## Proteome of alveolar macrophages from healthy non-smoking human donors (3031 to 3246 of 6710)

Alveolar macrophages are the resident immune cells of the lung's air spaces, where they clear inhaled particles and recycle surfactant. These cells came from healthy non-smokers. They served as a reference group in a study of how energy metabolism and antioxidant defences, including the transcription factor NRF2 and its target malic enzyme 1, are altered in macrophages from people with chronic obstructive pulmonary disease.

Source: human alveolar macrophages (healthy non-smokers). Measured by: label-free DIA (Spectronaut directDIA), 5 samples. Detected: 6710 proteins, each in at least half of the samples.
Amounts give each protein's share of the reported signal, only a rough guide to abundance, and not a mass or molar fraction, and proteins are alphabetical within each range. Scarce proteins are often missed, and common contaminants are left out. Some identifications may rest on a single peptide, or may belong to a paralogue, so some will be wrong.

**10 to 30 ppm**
ABAT (4-aminobutyrate aminotransferase, mitochondrial); ABCB6 (ATP-binding cassette sub-family B member 6); ABHD6 (Monoacylglycerol lipase ABHD6); ADCK1 (AarF domain-containing protein kinase 1); AGO3 (Protein argonaute-3); ALDOC (Fructose-bisphosphate aldolase C); AOC3 (Amine oxidase [copper-containing] 3); ARL6IP1 (ADP-ribosylation factor-like protein 6-interacting protein 1); ARMC1 (Armadillo repeat-containing protein 1); ARSB (Arylsulfatase B); ASCC2 (Activating signal cointegrator 1 complex subunit 2); ASL (Argininosuccinate lyase).
ATP5IF1 (ATPase inhibitor, mitochondrial); ATP9B (Probable phospholipid-transporting ATPase IIB); BACC1 (BPTF-associated chromatin complex component 1); BASP1 (Brain acid soluble protein 1); BLOC1S3 (Biogenesis of lysosome-related organelles complex 1 subunit 3); BLOC1S4 (Biogenesis of lysosome-related organelles complex 1 subunit 4); BOP1 (Ribosome biogenesis protein BOP1); BROX (BRO1 domain-containing protein BROX); C11orf54 (Ester hydrolase C11orf54); C2CD5 (C2 domain-containing protein 5); C6 (Complement component C6); CCDC124 (Coiled-coil domain-containing protein 124).
CCDC51 (Mitochondrial potassium channel); CDKN2AIP (CDKN2A-interacting protein); CHMP4A (Charged multivesicular body protein 4a); CHMP6 (Charged multivesicular body protein 6); CLASP2 (CLIP-associating protein 2); CLN6 (Ceroid-lipofuscinosis neuronal protein 6); CNBP (CCHC-type zinc finger nucleic acid binding protein); COG4 (Conserved oligomeric Golgi complex subunit 4); COG5 (Conserved oligomeric Golgi complex subunit 5); COG6 (Conserved oligomeric Golgi complex subunit 6); COLEC12 (Collectin-12); CRTAP (Cartilage-associated protein).
CTBP2 (C-terminal-binding protein 2); CYP4V2 (Cytochrome P450 4V2); CZIB (CXXC motif containing zinc binding protein); DECR2 (Peroxisomal 2,4-dienoyl-CoA reductase [(3E)-enoyl-CoA-producing]); DENND4B (DENN domain-containing protein 4B); DGUOK (Deoxyguanosine kinase, mitochondrial); DHRS9 (Dehydrogenase/reductase SDR family member 9); DHTKD1 (2-oxoadipate dehydrogenase complex component E1); DHX38 (Pre-mRNA-splicing factor ATP-dependent RNA helicase PRP16); DPAGT1 (UDP-N-acetylglucosamine--dolichyl-phosphate N-acetylglucosaminephosphotransferase); DRG2 (Developmentally-regulated GTP-binding protein 2); EDEM3 (ER degradation-enhancing alpha-mannosidase-like protein 3).
EIF2B1 (Translation initiation factor eIF2B subunit alpha); EIF2B3 (Translation initiation factor eIF2B subunit gamma); EML3 (Echinoderm microtubule-associated protein-like 3); ENOPH1 (Enolase-phosphatase E1); ENOSF1 (Mitochondrial enolase superfamily member 1); EPB41 (Protein 4.1); EVI2B (Protein EVI2B); FARS2 (Phenylalanine--tRNA ligase, mitochondrial); FBLN1 (Fibulin-1); FES (Tyrosine-protein kinase Fes/Fps); FMR1 (Fragile X messenger ribonucleoprotein 1); G6PC3 (Glucose-6-phosphatase 3).
GATAD2A (Transcriptional repressor p66-alpha); GCC2 (GRIP and coiled-coil domain-containing protein 2); GIT1 (ARF GTPase-activating protein GIT1); GMPPB (Mannose-1-phosphate guanylyltransferase catalytic subunit beta); GMPR2 (GMP reductase 2); GOSR1 (Golgi SNAP receptor complex member 1); GSTM1 (Glutathione S-transferase Mu 1); H2AC21 (Histone H2A type 2-B); HEATR1 (HEAT repeat-containing protein 1); HEATR5A (HEAT repeat-containing protein 5A); IDI1 (Isopentenyl-diphosphate Delta-isomerase 1); IL4I1 (L-amino-acid oxidase).
INPP5K (Inositol polyphosphate 5-phosphatase K); INTS3 (Integrator complex subunit 3); ITIH3 (Inter-alpha-trypsin inhibitor heavy chain H3); IWS1 (Protein IWS1 homolog); KRTCAP2 (Dolichyl-diphosphooligosaccharide--protein glycosyltransferase subunit KCP2); LMBRD1 (Lysosomal cobalamin transport escort protein LMBD1); LSM3 (U6 snRNA-associated Sm-like protein LSm3); LUZP1 (Leucine zipper protein 1); LZIC (Protein LZIC); MACROD1 (ADP-ribose glycohydrolase MACROD1); MAIP1 (m-AAA protease-interacting protein 1, mitochondrial); MAN2C1 (Alpha-mannosidase 2C1).
MAOB (Amine oxidase [flavin-containing] B); MAPKAPK2 (MAP kinase-activated protein kinase 2); MAPKAPK3 (MAP kinase-activated protein kinase 3); MCFD2 (Multiple coagulation factor deficiency protein 2); MCUR1 (Mitochondrial calcium uniporter regulator 1); MFSD1 (Lysosomal dipeptide transporter MFSD1); MOV10 (Helicase MOV-10); MR1 (Major histocompatibility complex class I-related protein 1); MRPL3 (Large ribosomal subunit protein uL3m); MRPL49 (Large ribosomal subunit protein mL49); MRPL55 (Large ribosomal subunit protein mL55); MRPS10 (Small ribosomal subunit protein uS10m).
MRPS16 (Small ribosomal subunit protein bS16m); MRPS2 (Small ribosomal subunit protein uS2m); MRPS26 (Small ribosomal subunit protein mS26); MRPS28 (Small ribosomal subunit protein bS1m); NADK (NAD kinase); NADSYN1 (Glutamine-dependent NAD(+) synthetase); NAE1 (NEDD8-activating enzyme E1 regulatory subunit); NENF (Neudesin); NPL (N-acetylneuraminate lyase); NRBF2 (Nuclear receptor-binding factor 2); NRDC (Nardilysin); NRP1 (Neuropilin-1).
NUCKS1 (Nuclear ubiquitous casein and cyclin-dependent kinase substrate 1); NUP188 (Nucleoporin NUP188); NUP37 (Nucleoporin Nup37); NUP43 (Nucleoporin Nup43); NUP50 (Nuclear pore complex protein Nup50); OCRL (Inositol polyphosphate 5-phosphatase OCRL); OLAH (S-acyl fatty acid synthase thioesterase, medium chain); OMA1 (Metalloendopeptidase OMA1, mitochondrial); OPTN (Optineurin); OSGEP (tRNA N6-adenosine threonylcarbamoyltransferase); OSTM1 (Osteopetrosis-associated transmembrane protein 1); PARL (Presenilin-associated rhomboid-like protein, mitochondrial).
PARS2 (Probable proline--tRNA ligase, mitochondrial); PAXBP1 (PAX3- and PAX7-binding protein 1); PCYT2 (Ethanolamine-phosphate cytidylyltransferase); PDAP1 (28 kDa heat- and acid-stable phosphoprotein); PDIA5 (Protein disulfide-isomerase A5); PEA15 (Astrocytic phosphoprotein PEA-15); PEF1 (Peflin); PGGT1B (Geranylgeranyl transferase type-1 subunit beta); PGP (Glycerol-3-phosphate phosphatase); PIK3R1 (Phosphatidylinositol 3-kinase regulatory subunit alpha); PISD (Phosphatidylserine decarboxylase proenzyme, mitochondrial); PITHD1 (PITH domain-containing protein 1).
PLIN2 (Perilipin-2); PLXND1 (Plexin-D1); PNKD (Probable thioesterase PNKD); POGLUT1 (Protein O-glucosyltransferase 1); POLG (DNA polymerase subunit gamma-1); POLR2C (DNA-directed RNA polymerase II subunit RPB3); POLR2E (DNA-directed RNA polymerases I, II, and III subunit RPABC1); PPID (Peptidyl-prolyl cis-trans isomerase D); PPIP5K2 (Inositol hexakisphosphate and diphosphoinositol-pentakisphosphate kinase 2); PPM1A (Protein phosphatase 1A); PPP1CC (Serine/threonine-protein phosphatase PP1-gamma catalytic subunit); PPP1R12C (Protein phosphatase 1 regulatory subunit 12C).
PPP1R2 (Protein phosphatase inhibitor 2); PPP3R1 (Calcineurin subunit B type 1); PREX1 (Phosphatidylinositol 3,4,5-trisphosphate-dependent Rac exchanger 1 protein); PRKACA (cAMP-dependent protein kinase catalytic subunit alpha); PRPS1 (Ribose-phosphate pyrophosphokinase 1); PRPSAP1 (Phosphoribosyl pyrophosphate synthase-associated protein 1); PSIP1 (PC4 and SFRS1-interacting protein); PTGR1 (Prostaglandin reductase 1); PUM3 (Pumilio homolog 3); PYM1 (Partner of Y14 and mago); Q6ZSR9 (Uncharacterized protein FLJ45252); QSOX1 (Sulfhydryl oxidase 1).
RAB39A (Ras-related protein Rab-39A); RAB42 (Ras-related protein Rab-42); RAVER1 (Ribonucleoprotein PTB-binding 1); RBM17 (Splicing factor 45); RBM4 (RNA-binding protein 4); RBMXL1 (RNA binding motif protein, X-linked-like-1); RIC8A (Chaperone Ric-8A); ROCK2 (Rho-associated protein kinase 2); RPA2 (Replication protein A 32 kDa subunit); RPLP1 (Large ribosomal subunit protein P1); RRM2B (Ribonucleoside-diphosphate reductase subunit M2 B); RRP9 (U3 small nucleolar RNA-interacting protein 2).
RRS1 (Ribosome biogenesis regulatory protein homolog); RUSF1 (RUS family member 1); SERPIND1 (Heparin cofactor 2); SIGMAR1 (Sigma non-opioid intracellular receptor 1); SLC44A2 (Choline transporter-like protein 2); SLC7A7 (Y+L amino acid transporter 1); SLC9A1 (Sodium/hydrogen exchanger 1); SNX4 (Sorting nexin-4); SORBS3 (Vinexin); SSR3 (Translocon-associated protein subunit gamma); STARD9 (StAR-related lipid transfer protein 9); STX10 (Syntaxin-10).
SUMO1 (Small ubiquitin-related modifier 1); TBC1D4 (TBC1 domain family member 4); TFIP11 (Tuftelin-interacting protein 11); THOC6 (THO complex subunit 6); TM6SF1 (Transmembrane 6 superfamily member 1); TMED1 (Transmembrane emp24 domain-containing protein 1); TMEM120A (Transmembrane protein 120A); TMEM70 (Transmembrane protein 70, mitochondrial); TMX2 (Thioredoxin-related transmembrane protein 2); TRAPPC6B (Trafficking protein particle complex subunit 6B); TREM1 (Triggering receptor expressed on myeloid cells 1); TRIOBP (TRIO and F-actin-binding protein).
TRIP4 (Activating signal cointegrator 1); TRNT1 (CCA tRNA nucleotidyltransferase 1, mitochondrial); TUBA4A (Tubulin alpha-4A chain); TUBAL3 (Tubulin alpha chain-like 3); TXNIP (Thioredoxin-interacting protein); UBE2D1 (Ubiquitin-conjugating enzyme E2 D1); UBE2J1 (Ubiquitin-conjugating enzyme E2 J1); UBE2Z (Ubiquitin-conjugating enzyme E2 Z); USP4 (Ubiquitin carboxyl-terminal hydrolase 4); UTP4 (U3 small nucleolar RNA-associated protein 4 homolog); VAMP4 (Vesicle-associated membrane protein 4); VBP1 (Prefoldin subunit 3).
VMA12 (Vacuolar ATPase assembly protein VMA12); VPS25 (Vacuolar protein-sorting-associated protein 25); VPS28 (Vacuolar protein sorting-associated protein 28 homolog); VPS36 (Vacuolar protein-sorting-associated protein 36); WBP11 (WW domain-binding protein 11); WDR18 (WD repeat-containing protein 18); WDR26 (WD repeat-containing protein 26); WDR37 (WD repeat-containing protein 37); ZC3H14 (Zinc finger CCCH domain-containing protein 14); ZCCHC8 (Zinc finger CCHC domain-containing protein 8); ZFPL1 (Zinc finger protein-like 1); ZNF638 (Zinc finger protein 638).